Escherichia coli wrbA – NAD(P)H dehydrogenase (quinone)

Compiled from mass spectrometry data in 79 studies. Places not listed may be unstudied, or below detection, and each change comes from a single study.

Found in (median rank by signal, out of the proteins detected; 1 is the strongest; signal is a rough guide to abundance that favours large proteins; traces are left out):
cultured cells (Escherichia coli with Eggerthella lenta) — rank 25 of 1300 (1 study)
adhered cells — rank 36 of 1000 (1 study)
cultured cells (Escherichia coli with Escherichia phage hildybeyeler) — rank 69 of 2400 (1 study)
biofilm — rank 130 of 2100 (2 studies, 78 to 180)
biofilm (Proteus mirabilis with Escherichia coli with Enterococcus faecalis) — rank 350 of 5700 (1 study)
biofilm (Proteus mirabilis with Escherichia coli) — rank 350 of 5300 (1 study)
cultured cells — rank 240 of 1600 (63 studies, middle half 140 to 460)
cultured cells (Escherichia coli with Piromyces finnis) — rank 400 of 1600 (1 study)
cultured cells (Escherichia coli with Escherichia virus T7) — rank 1300 of 2700 (1 study)

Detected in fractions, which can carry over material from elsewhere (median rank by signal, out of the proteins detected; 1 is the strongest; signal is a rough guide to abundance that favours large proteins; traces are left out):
cultured cells, Tris-soluble fraction — rank 53 of 830 (1 study)
cultured cells, biomineralized gold nanoparticles — rank 34 of 230 (1 study)
cultured cells, outer membrane vesicles — rank 33 of 210 (1 study)
cultured cells, inclusion bodies — rank 140 of 1100 (1 study)
cultured cells, outer membrane — rank 92 of 400 (1 study)
cultured cells, protein aggregates — rank 300 of 2400 (1 study)
cultured cells, soluble high molecular weight fraction — rank 290 of 1800 (1 study)
cultured cells, extracellular vesicles — rank 210 of 750 (1 study)
cultured cells, insoluble fraction — rank 340 of 2000 (2 studies, 220 to 460)
culture medium (Escherichia phage lambda with Escherichia coli) — rank 300 of 1500 (1 study)
cultured cells, soluble fraction — rank 370 of 2100 (1 study)
cultured cells, 20S particles — rank 320 of 1100 (1 study)

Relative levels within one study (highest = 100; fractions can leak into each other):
fractions of cultured cells: membrane vesicles 100, membrane vesicles, gradient fraction 8 95, membrane vesicles, gradient fraction 11 82, membrane vesicles, gradient fraction 10 77, down to membrane vesicles, gradient fraction 3 38
fractions of cultured cells: Tris-soluble fraction 100, Tris/Triton X-100-soluble fraction 7

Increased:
20S particles vs 30S particles, both in rneΔMTS strain [20S particles from sucrose gradients of Escherichia coli K-12 cells vs 30S ribosomal particles from sucrose gradients of Escherichia coli K-12 cells]: 2.1-fold (n=3)
early stationary phase vs exponential phase [Escherichia coli K-12 DH5α cells grown in M9LB medium]: 2.2-fold (n=3)
early stationary phase vs exponential phase [OOPS interphase (protein-RNA adducts) from UV-cross-linked Escherichia coli K-12 DH5α cells grown in M9LB medium]: 2-fold (n=3)
sdsR deletion vs wild type [Escherichia coli K-12 MG1655 cells grown in Gutnick minimal medium and nitrogen-starved for 24 h]: 1.4-fold (n=3)
argR deletion vs wild type, both in glucose plus L-arginine [Escherichia coli BW25113 cells grown in M9 minimal medium]: 1.8-fold (n=3)
argR deletion vs wild type, both in glucose plus casamino acids [Escherichia coli BW25113 cells grown in M9 minimal medium]: 1.7-fold (n=3)

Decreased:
dnaKJ deletion vs wild type [Escherichia coli MG1655 cells grown in LB]: 3.6-fold (n=2)
dnaKJ and lon deletion vs wild type [Escherichia coli MG1655 cells grown in LB]: 2.7-fold (n=2)
CP4-57 prophage deletion vs wild type, mid-log in LB [Escherichia coli BW25113 cultures]: 1.6-fold (n=3)
ssrA deletion vs wild type, mid-log in LB [Escherichia coli BW25113 cultures]: 1.5-fold (n=3)
CP4-57 prophage deletion vs wild type, both with pMW118 vector [Escherichia coli BW25113 cultures carrying the pMW118 vector]: 1.6-fold (n=3)
periplasmic hGH production (DsbA signal peptide) vs empty vector [Escherichia coli W3110 Δrha cells carrying a rhamnose-inducible expression vector, grown in LB]: quantified only in empty vector (n=3)
periplasmic hGH production (Hbp signal peptide) vs empty vector [Escherichia coli W3110 Δrha cells carrying a rhamnose-inducible expression vector, grown in LB]: 4-fold (n=3)
periplasmic hGH production (OmpA signal peptide) vs empty vector [Escherichia coli W3110 Δrha cells carrying a rhamnose-inducible expression vector, grown in LB]: 6.5-fold (n=3)
90 min outgrowth vs stationary phase (0 min) [Escherichia coli K-12 cells growing in LB]: 2-fold (n=2)
relA spoT double mutant vs wild type [Escherichia coli MG1655 cultures grown to mid-log phase]: 3.2-fold (n=3)
hfq deletion vs wild type [Escherichia coli K-12 MG1655 cells grown in Gutnick minimal medium and nitrogen-starved for 24 h]: 2.9-fold (n=3)
nitroxoline-resistant mutant M7 vs wild type [Escherichia coli ATCC 25922 grown to early stationary phase in Mueller-Hinton broth]: 2-fold (n=4)
nitroxoline-resistant mutant M10 vs wild type [Escherichia coli ATCC 25922 grown to early stationary phase in Mueller-Hinton broth]: 4.1-fold (n=4)
recA deletion vs wild type, both treated with ciprofloxacin [Escherichia coli ATCC 25922 cultures in LB medium]: 2-fold (n=6)
tusA deletion vs wild type [Escherichia coli BW25113 cells grown anaerobically in LB with nitrate]: 2.1-fold (n=3)
2,2'-dipyridyl (iron chelation) vs no chelator, in tusA deletion [Escherichia coli BW25113 cells grown anaerobically in LB with nitrate]: 1.9-fold (n=3)
0.95 mM glyphosate from start (chronic) vs vehicle control [Escherichia coli K-12 MG1655 cultures in minimal medium]: 2.3-fold (n=3)
corramycin (0.125x MIC) vs DMSO [Escherichia coli ATCC 25922 cells grown in LB to early stationary phase]: 1.6-fold (n=4)
evolved K4Me2 vs K4e parental strain, during mevalonate production [engineered formatotrophic Escherichia coli K4 strains carrying the mevalonate pathway plasmid]: 2.3-fold (n=4)
evolved K4Me2 vs K4e parental strain [engineered formatotrophic Escherichia coli K4 strains]: 1.7-fold (n=3)
glucose plus casamino acids vs glucose only, wild type [Escherichia coli BW25113 cells grown in M9 minimal medium]: 1.7-fold (n=3)
glucose plus casamino acids vs glucose only, strain LY177 [Escherichia coli cells grown in M9 minimal medium]: 2.6-fold (n=3)

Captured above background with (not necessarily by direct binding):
phosphohistidine analog probe pull-down vs methyl control probe pull-down [photoaffinity probe streptavidin pull-downs from Escherichia coli K-12 lysate]: 6.3-fold (n=3)

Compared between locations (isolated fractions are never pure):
Tris/Triton X-100-soluble fraction vs Tris-soluble fraction [Escherichia coli K-12 MG1655 cells grown in LB to early stationary phase]: 9.9-fold lower (n=3)
outer membrane vesicles vs parent whole bacteria [Escherichia coli cultured cells]: 8.4-fold lower (n=3)